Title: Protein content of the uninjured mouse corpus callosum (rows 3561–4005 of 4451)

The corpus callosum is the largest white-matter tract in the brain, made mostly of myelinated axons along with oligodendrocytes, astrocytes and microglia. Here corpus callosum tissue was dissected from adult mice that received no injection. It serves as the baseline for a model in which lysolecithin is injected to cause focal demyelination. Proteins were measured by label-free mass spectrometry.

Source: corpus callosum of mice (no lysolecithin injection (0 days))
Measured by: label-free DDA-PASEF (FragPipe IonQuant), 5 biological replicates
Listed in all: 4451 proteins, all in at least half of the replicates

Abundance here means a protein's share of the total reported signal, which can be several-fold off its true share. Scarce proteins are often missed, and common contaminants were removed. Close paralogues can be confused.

Symbol,Protein,Amount (ppm),Found in
Grk6,G protein-coupled receptor kinase 6,23,5/5
Tp53bp1,TP53-binding protein 1,23,5/5
Npepl1,Probable aminopeptidase NPEPL1,23,5/5
Bcam,Basal cell adhesion molecule,23,4/5
Mta2,Metastasis-associated protein MTA2,23,5/5
Tbrg4,FAST kinase domain-containing protein 4,23,5/5
Tma7,Translation machinery-associated protein 7,23,5/5
Slc39a6,Zinc transporter ZIP6,23,5/5
Naa30,N-alpha-acetyltransferase 30,23,5/5
Smg8,Nonsense-mediated mRNA decay factor SMG8,23,4/5
Maip1,"m-AAA protease-interacting protein 1, mitochondrial",23,4/5
Trim36,E3 ubiquitin-protein ligase Trim36,23,5/5
Slc7a10,Asc-type amino acid transporter 1,23,5/5
Cdh11,Cadherin-11,23,5/5
Xpo5,Exportin-5,23,5/5
Nos1,Nitric oxide synthase 1,23,5/5
Mpdu1,Mannose-P-dolichol utilization defect 1 protein,23,5/5
Stim2,Stromal interaction molecule 2,23,5/5
Acta1,"Actin, alpha skeletal muscle",23,4/5
Nqo2,Ribosyldihydronicotinamide dehydrogenase [quinone],23,5/5
Cdc42se1,CDC42 small effector protein 1,23,5/5
Tbl2,Transducin beta-like protein 2,23,5/5
Ube2f,NEDD8-conjugating enzyme UBE2F,23,3/5
Erbin,Erbin,23,5/5
Gdpgp1,GDP-D-glucose phosphorylase 1,23,5/5
Sox10,Transcription factor SOX-10,23,5/5
Fam91a1,Protein FAM91A1,23,5/5
Spg7,Mitochondrial inner membrane m-AAA protease component paraplegin,23,5/5
Sh2d5,SH2 domain-containing protein 5,23,5/5
Cc2d1b,Coiled-coil and C2 domain-containing protein 1B,23,5/5
Tmub1,Transmembrane and ubiquitin-like domain-containing protein 1,22,4/5
Rock1,Rho-associated protein kinase 1,22,5/5
Slco3a1,Solute carrier organic anion transporter family member 3A1,22,4/5
Iba57,"Iron-sulfur cluster assembly factor IBA57, mitochondrial",22,5/5
Pip5k1a,Phosphatidylinositol 4-phosphate 5-kinase type-1 alpha,22,5/5
Itfg1,T-cell immunomodulatory protein,22,5/5
Plxnd1,Plexin-D1,22,5/5
Cab39l,Calcium-binding protein 39-like,22,5/5
Tars2,"Threonine--tRNA ligase, mitochondrial",22,5/5
Kcnc1,Voltage-gated potassium channel KCNC1,22,4/5
Anapc7,Anaphase-promoting complex subunit 7,22,5/5
Fto,Alpha-ketoglutarate-dependent dioxygenase FTO,22,5/5
Gusb,Beta-glucuronidase,22,5/5
Ublcp1,Ubiquitin-like domain-containing CTD phosphatase 1,22,5/5
Chid1,Chitinase domain-containing protein 1,22,5/5
Cdh10,Cadherin-10,22,5/5
Acvr1b,Activin receptor type-1B,22,5/5
Dpp7,Dipeptidyl peptidase 2,22,5/5
Parl,"Presenilin-associated rhomboid-like protein, mitochondrial",22,5/5
Acsl5,Long-chain-fatty-acid--CoA ligase 5,22,5/5
Ferry3,FERRY endosomal RAB5 effector complex subunit 3,22,5/5
Eif5b,Eukaryotic translation initiation factor 5B,22,5/5
Tapt1,Transmembrane anterior posterior transformation protein 1,22,5/5
Bag4,BAG family molecular chaperone regulator 4,22,5/5
Rbm25,RNA-binding protein 25,22,5/5
Gosr2,Golgi SNAP receptor complex member 2,22,5/5
Tex2,Testis-expressed protein 2,22,5/5
Acp2,Lysosomal acid phosphatase,22,5/5
Ufl1,E3 UFM1-protein ligase 1,22,5/5
Lrfn5,Leucine-rich repeat and fibronectin type-III domain-containing protein 5,22,5/5
Alg1,Chitobiosyldiphosphodolichol beta-mannosyltransferase,22,5/5
Gopc,Golgi-associated PDZ and coiled-coil motif-containing protein,22,5/5
Rbm8a,RNA-binding protein 8A,22,5/5
Map2k7,Dual specificity mitogen-activated protein kinase kinase 7,22,5/5
Myh14,Myosin-14,22,4/5
Acbd5,Acyl-CoA-binding domain-containing protein 5,22,5/5
C2cd5,C2 domain-containing protein 5,22,5/5
Niban2,Protein Niban 2,22,5/5
Larp1,La-related protein 1,22,5/5
Pkig,cAMP-dependent protein kinase inhibitor gamma,22,5/5
Nlgn4l,Neuroligin 4-like,22,5/5
Arhgef9,Rho guanine nucleotide exchange factor 9,22,5/5
Dmwd,Dystrophia myotonica WD repeat-containing protein,22,5/5
Atg4c,Cysteine protease ATG4C,22,5/5
Plekhf1,Pleckstrin homology domain-containing family F member 1,22,5/5
Paox,Peroxisomal N(1)-acetyl-spermine/spermidine oxidase,22,5/5
Usp13,Ubiquitin carboxyl-terminal hydrolase 13,22,5/5
Poglut1,Protein O-glucosyltransferase 1,22,5/5
Grik3,"Glutamate receptor ionotropic, kainate 3",22,5/5
Pfkfb2,"6-phosphofructo-2-kinase/fructose-2,6-bisphosphatase 2",22,5/5
Actl6b,Actin-like protein 6B,22,5/5
Nrxn2,Neurexin-2,21,5/5
Tmem177,Transmembrane protein 177,21,5/5
Trappc2l,Trafficking protein particle complex subunit 2-like protein,21,5/5
Wasf2,Actin-binding protein WASF2,21,5/5
Tcof1,Treacle protein,21,5/5
Map4k3,Mitogen-activated protein kinase kinase kinase kinase 3,21,5/5
Limch1,LIM and calponin homology domains-containing protein 1,21,5/5
Mob2,MOB kinase activator 2,21,5/5
Cep97,Centrosomal protein of 97 kDa,21,5/5
Ankrd17,Ankyrin repeat domain-containing protein 17,21,5/5
Irgm1,Immunity-related GTPase family M protein 1,21,5/5
Tmem254,Transmembrane protein 254,21,5/5
Snx25,Sorting nexin-25,21,3/5
Akt1s1,Proline-rich AKT1 substrate 1,21,5/5
Mecp2,Methyl-CpG-binding protein 2,21,5/5
Cpne7,Copine-7,21,5/5
Tbl1x,F-box-like/WD repeat-containing protein TBL1X,21,5/5
Ppp1r9b,Neurabin-2,21,5/5
Cdc42ep2,Cdc42 effector protein 2,21,5/5
Ccdc177,Coiled-coil domain-containing protein 177,21,5/5
Zpr1,Zinc finger protein ZPR1,21,5/5
Ago2,Protein argonaute-2,21,5/5
Ntmt1,N-terminal Xaa-Pro-Lys N-methyltransferase 1,21,5/5
Dhfr,Dihydrofolate reductase,21,5/5
Sdf4,45 kDa calcium-binding protein,21,4/5
Ddrgk1,DDRGK domain-containing protein 1,21,5/5
Arvcf,Splicing regulator ARVCF,21,5/5
Tmem109,Voltage-gated monoatomic cation channel TMEM109,21,3/5
Itih3,Inter-alpha-trypsin inhibitor heavy chain H3,21,4/5
Mmaa,"Methylmalonic aciduria type A homolog, mitochondrial",21,5/5
Ufsp2,Ufm1-specific protease 2,21,5/5
Crocc,Rootletin,21,5/5
Ube3b,Ubiquitin-protein ligase E3B,21,5/5
Q9CYS6,Uncharacterized protein C2orf72 homolog,21,5/5
Lactb,"Serine beta-lactamase-like protein LACTB, mitochondrial",21,4/5
Zdhhc9,Palmitoyltransferase ZDHHC9,21,5/5
Clip3,CAP-Gly domain-containing linker protein 3,21,5/5
Pts,6-pyruvoyl tetrahydrobiopterin synthase,21,5/5
Sec63,Translocation protein SEC63 homolog,21,5/5
Ppp4c,Serine/threonine-protein phosphatase 4 catalytic subunit,21,5/5
Sorl1,Sortilin-related receptor,21,5/5
Dcun1d2,DCN1-like protein 2,21,5/5
Slc1a1,Excitatory amino acid transporter 3,21,5/5
Tor1aip1,Torsin-1A-interacting protein 1,21,5/5
Znf330,Zinc finger protein 330,21,5/5
P33monox,Putative monooxygenase p33MONOX,21,5/5
Ica1,Islet cell autoantigen 1,21,5/5
Gdap2,Ganglioside-induced differentiation-associated protein 2,21,5/5
Chdh,"Choline dehydrogenase, mitochondrial",21,5/5
Pacsin3,Protein kinase C and casein kinase II substrate protein 3,21,5/5
Abca2,ATP-binding cassette sub-family A member 2,21,5/5
Lsm7,U6 snRNA-associated Sm-like protein LSm7,21,5/5
Lbr,Delta(14)-sterol reductase LBR,21,4/5
Matn4,Matrilin-4,21,5/5
Ephb1,Ephrin type-B receptor 1,21,5/5
Pcna,Proliferating cell nuclear antigen,21,5/5
Arln,Sarcoplasmic/endoplasmic reticulum calcium ATPase regulator ARLN,21,5/5
Dhrs7b,Dehydrogenase/reductase SDR family member 7B,21,5/5
Dock1,Dedicator of cytokinesis protein 1,21,5/5
Fa2h,Fatty acid 2-hydroxylase,21,5/5
Pum1,Pumilio homolog 1,21,5/5
Stk11,Serine/threonine-protein kinase STK11,21,5/5
Ccp110,Centriolar coiled-coil protein of 110 kDa,21,5/5
Tmem229a,Transmembrane protein 229A,21,5/5
Gba1,Lysosomal acid glucosylceramidase,21,5/5
Jmy,Junction-mediating and -regulatory protein,21,5/5
Cnpy4,Protein canopy homolog 4,20,5/5
Lrp1b,Low-density lipoprotein receptor-related protein 1B,20,5/5
Mipep,Mitochondrial intermediate peptidase,20,5/5
Gys1,"Glycogen [starch] synthase, muscle",20,5/5
Tcerg1,Transcription elongation regulator 1,20,5/5
Slc25a44,Solute carrier family 25 member 44,20,5/5
Parva,Alpha-parvin,20,5/5
Cirbp,Cold-inducible RNA-binding protein,20,5/5
Commd8,COMM domain-containing protein 8,20,5/5
Cdk5rap3,CDK5 regulatory subunit-associated protein 3,20,5/5
Grik2,"Glutamate receptor ionotropic, kainate 2",20,5/5
Fam219a,Protein FAM219A,20,5/5
Cnot2,CCR4-NOT transcription complex subunit 2,20,5/5
Kiaa1671,Uncharacterized protein KIAA1671,20,5/5
Slc6a7,Sodium-dependent proline transporter,20,5/5
Vti1a,Vesicle transport through interaction with t-SNAREs homolog 1A,20,5/5
Commd1,COMM domain-containing protein 1,20,5/5
Sf3a3,Splicing factor 3A subunit 3,20,5/5
Fgfr1op2,FGFR1 oncogene partner 2 homolog,20,5/5
Yif1b,Protein YIF1B,20,5/5
Dmac2l,"ATP synthase subunit s, mitochondrial",20,5/5
Pcbd1,Pterin-4-alpha-carbinolamine dehydratase,20,5/5
Dyrk1a,Dual specificity tyrosine-phosphorylation-regulated kinase 1A,20,5/5
Clec16a,Protein CLEC16A,20,5/5
Srgap1,SLIT-ROBO Rho GTPase-activating protein 1,20,4/5
Hdac4,Histone deacetylase 4,20,5/5
Prpf6,Pre-mRNA-processing factor 6,20,5/5
Mrps2,Small ribosomal subunit protein uS2m,20,5/5
Ppp4r2,Serine/threonine-protein phosphatase 4 regulatory subunit 2,20,5/5
Ciao1,Probable cytosolic iron-sulfur protein assembly protein CIAO1,20,5/5
Ubap2,Ubiquitin-associated protein 2,20,4/5
Fbxl20,F-box/LRR-repeat protein 20,20,4/5
Gtf2f1,General transcription factor IIF subunit 1,20,5/5
Mon1a,Vacuolar fusion protein MON1 homolog A,20,5/5
Ddx46,Probable ATP-dependent RNA helicase DDX46,20,5/5
Nav1,Neuron navigator 1,20,5/5
Mtmr10,Myotubularin-related protein 10,20,5/5
Mospd2,Motile sperm domain-containing protein 2,20,5/5
Atrn,Attractin,20,5/5
Dhdh,"Trans-1,2-dihydrobenzene-1,2-diol dehydrogenase",20,5/5
Commd10,COMM domain-containing protein 10,20,5/5
Islr2,Immunoglobulin superfamily containing leucine-rich repeat protein 2,20,5/5
Plekha1,Pleckstrin homology domain-containing family A member 1,20,5/5
Sec11c,Signal peptidase complex catalytic subunit SEC11C,20,4/5
Gpc1,Glypican-1,20,5/5
Ube2j1,Ubiquitin-conjugating enzyme E2 J1,20,5/5
Pcif1,mRNA (2'-O-methyladenosine-N(6)-)-methyltransferase,20,5/5
Smpd1,Sphingomyelin phosphodiesterase,20,5/5
P2rx7,P2X purinoceptor 7,20,5/5
Clvs2,Clavesin-2,20,5/5
Hmgn5,High mobility group nucleosome-binding domain-containing protein 5,20,5/5
Maged1,Melanoma-associated antigen D1,20,5/5
Cuedc2,CUE domain-containing protein 2,20,4/5
Gh1,Somatotropin,20,4/5
Ptdss2,Phosphatidylserine synthase 2,19,5/5
Sdf2l1,Stromal cell-derived factor 2-like protein 1,19,5/5
Abcf3,ATP-binding cassette sub-family F member 3,19,5/5
Pir,Pirin,19,5/5
Rundc3b,RUN domain-containing protein 3B,19,5/5
Zfyve27,Protrudin,19,5/5
Usp8,Ubiquitin carboxyl-terminal hydrolase 8,19,5/5
Mrpl53,Large ribosomal subunit protein mL53,19,4/5
Sash1,SAM and SH3 domain-containing protein 1,19,5/5
Grk3,G protein-coupled receptor kinase 3,19,5/5
Prrc1,Protein PRRC1,19,5/5
Pkn1,Serine/threonine-protein kinase N1,19,5/5
Cntnap4,Contactin-associated protein-like 4,19,5/5
Erg28,Ergosterol biosynthetic protein 28 homolog,19,4/5
Dhx29,ATP-dependent RNA helicase DHX29,19,5/5
Ttpal,Alpha-tocopherol transfer protein-like,19,5/5
Dennd5a,DENN domain-containing protein 5A,19,5/5
Ubxn7,UBX domain-containing protein 7,19,5/5
Htatip2,Protein HTATIP2,19,5/5
Pi4k2a,Phosphatidylinositol 4-kinase type 2-alpha,19,5/5
Ripor1,Rho family-interacting cell polarization regulator 1,19,5/5
Arf1,ADP-ribosylation factor 1,19,3/5
Iqgap1,Ras GTPase-activating-like protein IQGAP1,19,5/5
Nek7,Serine/threonine-protein kinase Nek7,19,5/5
Parp1,Poly [ADP-ribose] polymerase 1,19,5/5
Cnnm2,Metal transporter CNNM2,19,5/5
Armh3,Armadillo-like helical domain-containing protein 3,19,5/5
Bad,Bcl2-associated agonist of cell death,19,5/5
Xpot,Exportin-T,19,5/5
Coa6,Cytochrome c oxidase assembly factor 6 homolog,19,4/5
Klc4,Kinesin light chain 4,19,5/5
Ncoa7,Nuclear receptor coactivator 7,19,5/5
Snrk,SNF-related serine/threonine-protein kinase,19,5/5
Lpp,Lipoma-preferred partner homolog,19,5/5
Akt2,RAC-beta serine/threonine-protein kinase,19,5/5
Glrx2,"Glutaredoxin-2, mitochondrial",19,5/5
Lmbrd2,G-protein coupled receptor-associated protein LMBRD2,19,5/5
Cyp20a1,Cytochrome P450 20A1,19,5/5
Kcnj3,G protein-activated inward rectifier potassium channel 1,19,5/5
Golph3,Golgi phosphoprotein 3,19,5/5
Usp39,Ubiquitin carboxyl-terminal hydrolase 39,19,5/5
Nup155,Nuclear pore complex protein Nup155,19,5/5
Ddx3y,ATP-dependent RNA helicase DDX3Y,19,5/5
Dock7,Dedicator of cytokinesis protein 7,19,5/5
Syt3,Synaptotagmin-3,19,5/5
Cutc,Copper homeostasis protein cutC homolog,19,5/5
Hscb,Iron-sulfur cluster co-chaperone protein HscB,19,5/5
Tut7,Terminal uridylyltransferase 7,19,3/5
Inpp5j,"Phosphatidylinositol 4,5-bisphosphate 5-phosphatase A",19,5/5
Ccdc51,Mitochondrial potassium channel,19,5/5
Pam16,Mitochondrial import inner membrane translocase subunit TIM16,19,5/5
Nup210,Nuclear pore membrane glycoprotein 210,18,5/5
Surf1,Surfeit locus protein 1,18,5/5
Lsm14b,Protein LSM14 homolog B,18,5/5
Slc4a8,Electroneutral sodium bicarbonate exchanger 1,18,5/5
Ccm2,Cerebral cavernous malformations protein 2 homolog,18,5/5
Stard10,START domain-containing protein 10,18,4/5
Ptdss1,Phosphatidylserine synthase 1,18,5/5
Eif5a2,Eukaryotic translation initiation factor 5A-2,18,5/5
Ppp1r14c,Protein phosphatase 1 regulatory subunit 14C,18,5/5
Tbcel,Tubulin-specific chaperone cofactor E-like protein,18,5/5
Cars2,"Probable cysteine--tRNA ligase, mitochondrial",18,5/5
Mrs2,"Magnesium transporter MRS2 homolog, mitochondrial",18,5/5
Adgrl2,Adhesion G protein-coupled receptor L2,18,5/5
Cad,Multifunctional protein CAD,18,5/5
Pigt,GPI-anchor transamidase component PIGT,18,5/5
Sec61a2,Protein transport protein Sec61 subunit alpha isoform 2,18,5/5
Rab30,Ras-related protein Rab-30,18,5/5
Clcn7,H(+)/Cl(-) exchange transporter 7,18,5/5
Pgm2,Phosphopentomutase,18,5/5
Srp19,Signal recognition particle 19 kDa protein,18,4/5
Cobll1,Cordon-bleu protein-like 1,18,3/5
Txlna,Alpha-taxilin,18,5/5
Dhcr24,Delta(24)-sterol reductase,18,5/5
Ppox,Protoporphyrinogen oxidase,18,5/5
Elfn2,Protein phosphatase 1 regulatory subunit 29,18,5/5
Cmc2,COX assembly mitochondrial protein 2 homolog,18,4/5
Osgep,tRNA N6-adenosine threonylcarbamoyltransferase,18,5/5
Ptprj,Receptor-type tyrosine-protein phosphatase eta,18,5/5
Ark2n,Protein ARK2N,18,5/5
Slc38a2,Sodium-coupled neutral amino acid symporter 2,18,5/5
Serpini1,Neuroserpin,18,5/5
Xpnpep3,Xaa-Pro aminopeptidase 3,18,5/5
Pdcl,Phosducin-like protein,18,4/5
Nfix,Nuclear factor 1 X-type,18,5/5
Prex2,"Phosphatidylinositol 3,4,5-trisphosphate-dependent Rac exchanger 2 protein",18,5/5
Fbxo21,F-box only protein 21,18,5/5
Psmg1,Proteasome assembly chaperone 1,18,5/5
Dock9,Dedicator of cytokinesis protein 9,18,4/5
Rnf114,E3 ubiquitin-protein ligase RNF114,18,5/5
Unc5a,Netrin receptor UNC5A,18,5/5
Nat8l,N-acetylaspartate synthetase,18,5/5
Ubl7,Ubiquitin-like protein 7,18,4/5
Ranbp2,E3 SUMO-protein ligase RanBP2,18,5/5
Tmem151a,Transmembrane protein 151A,18,5/5
Coa7,Cytochrome c oxidase assembly factor 7,18,5/5
Kcnq2,Potassium voltage-gated channel subfamily KQT member 2,18,5/5
C3,Complement C3,18,3/5
Nlrx1,NLR family member X1,18,5/5
Cnst,Consortin,18,5/5
Gstt1,Glutathione S-transferase theta-1,18,5/5
Pelo,Protein pelota homolog,18,5/5
Ephb6,Ephrin type-B receptor 6,18,5/5
Tmem175,Endosomal/lysosomal proton channel TMEM175,18,5/5
Xrn2,5'-3' exoribonuclease 2,18,5/5
Sh2b1,SH2B adapter protein 1,18,5/5
Rnf31,E3 ubiquitin-protein ligase RNF31,18,5/5
Epg5,Ectopic P granules protein 5 homolog,18,5/5
Tmem120a,Transmembrane protein 120A,18,5/5
Gna12,Guanine nucleotide-binding protein subunit alpha-12,18,4/5
Coq3,"Ubiquinone biosynthesis O-methyltransferase, mitochondrial",18,5/5
Fhit,Bis(5'-adenosyl)-triphosphatase,18,4/5
Rbck1,RanBP-type and C3HC4-type zinc finger-containing protein 1,18,4/5
Rbfox1,RNA binding protein fox-1 homolog 1,18,5/5
Shtn1,Shootin-1,18,5/5
Snrpa1,U2 small nuclear ribonucleoprotein A',18,4/5
Ptpn9,Tyrosine-protein phosphatase non-receptor type 9,18,5/5
Bpnt2,"Golgi-resident adenosine 3',5'-bisphosphate 3'-phosphatase",18,4/5
Tmem160,Transmembrane protein 160,18,4/5
Polr2a,DNA-directed RNA polymerase II subunit RPB1,18,5/5
Wwox,WW domain-containing oxidoreductase,18,5/5
Pnpla6,Patatin-like phospholipase domain-containing protein 6,18,3/5
Supv3l1,"ATP-dependent RNA helicase SUPV3L1, mitochondrial",18,5/5
Zc3h15,Zinc finger CCCH domain-containing protein 15,17,5/5
R3hdm2,R3H domain-containing protein 2,17,5/5
Rpap3,RNA polymerase II-associated protein 3,17,5/5
Rufy1,RUN and FYVE domain-containing protein 1,17,5/5
Pnkd,Probable thioesterase PNKD,17,5/5
Zfpl1,Zinc finger protein-like 1,17,5/5
Cmip,C-Maf-inducing protein,17,5/5
Fbxo44,F-box only protein 44,17,5/5
Syt11,Synaptotagmin-11,17,4/5
Hapln1,Hyaluronan and proteoglycan link protein 1,17,4/5
Tmem43,Transmembrane protein 43,17,5/5
Strada,STE20-related kinase adapter protein alpha,17,5/5
Ube2b,Ubiquitin-conjugating enzyme E2 B,17,5/5
Man2b1,Lysosomal alpha-mannosidase,17,5/5
Smim12,Small integral membrane protein 12,17,5/5
Mms19,MMS19 nucleotide excision repair protein homolog,17,5/5
Il1rapl1,Interleukin-1 receptor accessory protein-like 1,17,3/5
Cybc1,Cytochrome b-245 chaperone 1,17,5/5
Pdlim2,PDZ and LIM domain protein 2,17,4/5
Vldlr,Very low-density lipoprotein receptor,17,5/5
Rbfox3,RNA binding protein fox-1 homolog 3,17,5/5
Inppl1,"Phosphatidylinositol 3,4,5-trisphosphate 5-phosphatase 2",17,5/5
Iqsec3,IQ motif and SEC7 domain-containing protein 3,17,5/5
Tax1bp1,Tax1-binding protein 1 homolog,17,5/5
Acy3,N-acyl-aromatic-L-amino acid amidohydrolase (carboxylate-forming),17,5/5
Ptpn1,Tyrosine-protein phosphatase non-receptor type 1,17,5/5
Atg101,Autophagy-related protein 101,17,5/5
Ttc39c,Tetratricopeptide repeat protein 39C,17,5/5
Unc5c,Netrin receptor UNC5C,17,4/5
Rnf34,E3 ubiquitin-protein ligase RNF34,17,5/5
Robo2,Roundabout homolog 2,17,5/5
Nenf,Neudesin,17,5/5
Rell1,RELT-like protein 1,17,5/5
Rpl10,Large ribosomal subunit protein uL16,17,5/5
Tenm2,Teneurin-2,17,5/5
Hp1bp3,Heterochromatin protein 1-binding protein 3,17,5/5
Kit,Mast/stem cell growth factor receptor Kit,17,5/5
Smad2,Mothers against decapentaplegic homolog 2,17,5/5
Upp1,Uridine phosphorylase 1,17,4/5
Rgs3,Regulator of G-protein signaling 3,17,5/5
Rps6kc1,Ribosomal protein S6 kinase delta-1,17,5/5
Afg1l,AFG1-like ATPase,17,5/5
H1-0,Histone H1.0,17,5/5
Abl1,Tyrosine-protein kinase ABL1,17,3/5
Ctu2,Cytoplasmic tRNA 2-thiolation protein 2,17,5/5
Q9D9H8,Mitochondrial protein C2orf69 homolog,17,5/5
Ca4,Carbonic anhydrase 4,17,4/5
Spry2,Protein sprouty homolog 2,17,5/5
Pxn,Paxillin,17,5/5
Timm17b,Mitochondrial import inner membrane translocase subunit Tim17-B,17,4/5
Tagln,Transgelin,17,5/5
Hspa12b,Heat shock 70 kDa protein 12B,17,4/5
Uevld,Ubiquitin-conjugating enzyme E2 variant 3,17,5/5
Lmf2,Lipase maturation factor 2,17,4/5
Gfpt1,Glutamine--fructose-6-phosphate aminotransferase [isomerizing] 1,17,5/5
Adgrg1,Adhesion G-protein coupled receptor G1,17,4/5
Bag1,BAG family molecular chaperone regulator 1,17,4/5
Casp3,Caspase-3,17,5/5
Stmn4,Stathmin-4,17,5/5
Smarce1,SWI/SNF-related matrix-associated actin-dependent regulator of chromatin subfamily E member 1,17,5/5
Glb1,Beta-galactosidase,17,5/5
Pds5a,Sister chromatid cohesion protein PDS5 homolog A,17,5/5
Clptm1l,Lipid scramblase CLPTM1L,17,5/5
Scfd2,Sec1 family domain-containing protein 2,17,5/5
Zdhhc5,Palmitoyltransferase ZDHHC5,17,5/5
Porcn,Protein-serine O-palmitoleoyltransferase porcupine,17,5/5
Washc3,WASH complex subunit 3,17,4/5
Golga2,Golgin subfamily A member 2,17,5/5
Abhd3,Phospholipase ABHD3,17,5/5
Haghl,Hydroxyacylglutathione hydrolase-like protein,16,5/5
Zranb2,Zinc finger Ran-binding domain-containing protein 2,16,5/5
Plcb3,"1-phosphatidylinositol 4,5-bisphosphate phosphodiesterase beta-3",16,5/5
Tfam,"Transcription factor A, mitochondrial",16,5/5
Shfl,Shiftless antiviral inhibitor of ribosomal frameshifting protein homolog,16,5/5
Grsf1,G-rich sequence factor 1,16,5/5
Shisa9,Protein shisa-9,16,5/5
Hnrnpc,Heterogeneous nuclear ribonucleoproteins C1/C2,16,5/5
Pygl,"Glycogen phosphorylase, liver form",16,5/5
Traf3,TNF receptor-associated factor 3,16,4/5
Crot,Peroxisomal carnitine O-octanoyltransferase,16,5/5
Arid1a,AT-rich interactive domain-containing protein 1A,16,5/5
Nolc1,Nucleolar and coiled-body phosphoprotein 1,16,3/5
Clstn3,Calsyntenin-3,16,5/5
Trip12,E3 ubiquitin-protein ligase TRIP12,16,5/5
Lpcat1,Lysophosphatidylcholine acyltransferase 1,16,5/5
Rnf123,E3 ubiquitin-protein ligase RNF123,16,5/5
Nup98,Nuclear pore complex protein Nup98-Nup96,16,4/5
Carns1,Carnosine synthase 1,16,4/5
Ttr,Transthyretin,16,5/5
Edc3,Enhancer of mRNA-decapping protein 3,16,4/5
Maz,Myc-associated zinc finger protein,16,4/5
Crppa,D-ribitol-5-phosphate cytidylyltransferase,16,5/5
Tmeff1,Tomoregulin-1,16,5/5
Amt,"Aminomethyltransferase, mitochondrial",16,4/5
Tenm3,Teneurin-3,16,5/5
Ccdc50,Coiled-coil domain-containing protein 50,16,5/5
Ache,Acetylcholinesterase,16,5/5
Gria4,Glutamate receptor 4,16,5/5
Fmn2,Formin-2,16,5/5
Limk1,LIM domain kinase 1,16,4/5
Prkcz,Protein kinase C zeta type,16,5/5
Commd7,COMM domain-containing protein 7,16,5/5
Ttc39b,Tetratricopeptide repeat protein 39B,16,5/5
Kif3b,Kinesin-like protein KIF3B,16,5/5
Syt5,Synaptotagmin-5,16,5/5
Srsf1,Serine/arginine-rich splicing factor 1,16,5/5
Cacna1a,Voltage-dependent P/Q-type calcium channel subunit alpha-1A,16,3/5
Pld1,Phospholipase D1,16,4/5
Tmcc1,Transmembrane and coiled-coil domains protein 1,16,5/5
Nudt18,8-oxo-dGDP phosphatase NUDT18,16,5/5
Snrpb2,U2 small nuclear ribonucleoprotein B'',16,5/5
Mia3,Transport and Golgi organization protein 1 homolog,16,5/5
Scrn2,Secernin-2,16,5/5
Znfx1,NFX1-type zinc finger-containing protein 1,16,5/5
Ago1,Protein argonaute-1,16,5/5
Anapc4,Anaphase-promoting complex subunit 4,16,5/5
Ndufaf7,"Protein arginine methyltransferase NDUFAF7, mitochondrial",16,5/5
Fam107b,Protein FAM107B,16,5/5
Spns1,Protein spinster homolog 1,16,5/5
Dgkq,Diacylglycerol kinase theta,16,5/5
Slc25a15,Mitochondrial ornithine transporter 1,16,5/5